# Equus caballus CLINT1 (Clathrin interactor 1)

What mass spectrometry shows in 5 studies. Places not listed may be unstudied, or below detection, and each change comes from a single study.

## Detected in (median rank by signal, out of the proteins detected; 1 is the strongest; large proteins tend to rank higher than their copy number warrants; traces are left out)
myofibroblasts — rank 1200 of 3200 (1 study)
articular cartilage — rank 1300 of 3000 (1 study)
right ventricle — rank 1800 of 4600 (1 study)
superficial digital flexor tendon — rank 1900 of 4600 (1 study)
common digital extensor tendon — rank 1800 of 3800 (1 study)
deep digital flexor tendon — rank 1800 of 3900 (1 study)
right atrium — rank 1800 of 3900 (2 studies, 1800 to 1900)
left atrium — rank 1900 of 3800 (2 studies, 1800 to 1900)
left ventricle — rank 1800 of 3600 (2 studies, 1800 to 1900)